asnB (Asparagine synthetase B [glutamine-hydrolyzing]) in Escherichia coli

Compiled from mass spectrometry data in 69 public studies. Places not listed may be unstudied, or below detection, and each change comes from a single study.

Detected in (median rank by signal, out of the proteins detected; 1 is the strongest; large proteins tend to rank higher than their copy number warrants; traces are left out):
cultured cells (Escherichia coli with Escherichia virus T7)  no. 650 of 2700 (1 study)
cultured cells  no. 520 of 1800 (58 studies, middle half 280 to 830)
cultured cells (Escherichia coli with Piromyces finnis)  no. 630 of 1600 (1 study)
biofilm  no. 750 of 2100 (2 studies, 600 to 900)
cultured cells (Escherichia coli with Eggerthella lenta)  no. 640 of 1300 (1 study)
adhered cells  no. 630 of 1000 (1 study)
cultured cells (Escherichia coli with Escherichia phage hildybeyeler)  no. 1100 of 2400 (1 study)
SNU-C5 cells (Homo sapiens with Escherichia coli)  no. 4300 of 9100 (1 study)

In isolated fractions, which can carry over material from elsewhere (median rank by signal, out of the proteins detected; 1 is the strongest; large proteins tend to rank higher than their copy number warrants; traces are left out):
cultured cells, protein aggregates  no. 180 of 2400 (1 study)
cultured cells, OOPS interphase  no. 150 of 1100 (1 study)
culture medium (Escherichia phage lambda with Escherichia coli)  no. 180 of 1500 (1 study)
cultured cells, soluble fraction  no. 290 of 2100 (1 study)
cultured cells, 30S ribosomal particles  no. 270 of 1000 (1 study)
cultured cells, membrane vesicles, gradient fraction 10  no. 320 of 1100 (1 study)
cultured cells, membrane vesicles  no. 370 of 1500 (1 study)
cultured cells, membrane vesicles, gradient fraction 8  no. 450 of 2000 (1 study)
cultured cells, membrane vesicles, gradient fraction 11  no. 490 of 1900 (1 study)
cultured cells, membrane vesicles, gradient fraction 7  no. 560 of 2000 (1 study)

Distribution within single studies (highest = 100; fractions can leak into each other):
fractions of cultured cells: membrane vesicles, gradient fraction 8 100, membrane vesicles 98, membrane vesicles, gradient fraction 11 86, membrane vesicles, gradient fraction 10 82, down to membrane vesicles, gradient fraction 3 49

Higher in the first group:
Escherichia coli K-12 cells; editing-deficient IleRS vs wild-type IleRS, both with clpB deletion and valine added: 1.5x (n=4)
Escherichia coli K-12 cells; valine added vs no addition, editing-deficient IleRS with clpB deletion: 1.5x (n=4)
Escherichia coli K-12 cells; valine added vs no addition, editing-deficient IleRS: 1.5x (n=4)
Escherichia coli MG1655 cultures grown to mid-log phase; rpoB H526Y mutant vs wild type: 1.8x (n=3)
Escherichia coli K-12 DH5α cells grown in M9LB medium; early stationary phase vs exponential phase: 1.6x (n=3)
OOPS interphase (protein-RNA adducts) from UV-cross-linked Escherichia coli K-12 DH5α cells grown in M9LB medium; early stationary phase vs exponential phase: 1.4x (n=3)
Escherichia coli K-12 MG1655 cells grown in Gutnick minimal medium and nitrogen-starved for 24 h; hfq deletion vs wild type: 1.6x (n=3)
Escherichia coli K-12 MG1655 cultures; 5x rnpA49 amplification vs rnpA49 parent, both at 30 C: 1.3x (n=2)
Escherichia coli BW25113 cells grown in M9 minimal medium; glucose plus casamino acids vs glucose only, argR deletion: 2.2x (n=3)
Escherichia coli BLR(DE3) cells grown in Luria Bertani broth; stationary phase (22 h) vs exponential phase (3 h): 2.4x (n=5)
engineered fermentation-deficient Escherichia coli CM15 strain expressing the rBOX fatty-alcohol pathway, grown on glucose in M9 medium; evolved clones after 18 rounds of adaptive evolution vs starting unevolved strain: 7.8x (n=3)
engineered E. coli strain MX203 cultures; 0.05 mM IPTG vs no IPTG, phaB plasmid: 1.8x (n=3)
engineered E. coli strain MX203 cultures; 0.5 mM IPTG vs no IPTG, phaB plasmid: 1.7x (n=3)
human SNU-C5 colorectal cancer cells; EPEC-1 infection (2 h) vs uninfected: 20x (n=2)
human SNU-C5 colorectal cancer cells; EPEC-2 infection (2 h) vs uninfected: 16x (n=2)
human SNU-C5 colorectal cancer cells; EPEC-1 TirAA infection (2 h) vs uninfected: 24x (n=2)

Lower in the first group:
Escherichia coli cells; pta mutant vs wild type: 1.9x (n=3)
Escherichia coli clinical strain B36 cells; human serum vs RPMI medium, 2 h: 2.3x (n=6)
Escherichia coli clinical strain MS14384 cells; human serum vs RPMI medium, 2 h: 1.7x (n=6)
Escherichia coli clinical strain MS14387 cells; human serum vs RPMI medium, 2 h: 1.9x (n=6)
Escherichia coli K-12 cells growing in LB; 90 min outgrowth vs stationary phase (0 min): 3x (n=2)
extraintestinal pathogenic Escherichia coli strain UTI89 grown in LB to mid-log phase; miaA deletion vs wild type: 1.5x (n=3)
Escherichia coli K-12 DH5α cells grown in M9LB medium; exponential phase vs lag phase: 1.5x (n=3)
OOPS interphase (protein-RNA adducts) from UV-cross-linked Escherichia coli K-12 DH5α cells grown in M9LB medium; exponential phase vs lag phase: 1.4x (n=3)
Escherichia coli K-12 MG1655 cells grown in Gutnick minimal medium and nitrogen-starved for 24 h; sdsR deletion vs wild type: 2.1x (n=3)
Escherichia coli ATCC 25922 grown to early stationary phase in Mueller-Hinton broth; nitroxoline-resistant mutant M10 vs wild type: 2.5x (n=4)
Escherichia coli ATCC 25922 cells grown in LB to early stationary phase; corramycin (0.125x MIC) vs DMSO: 2.2x (n=4)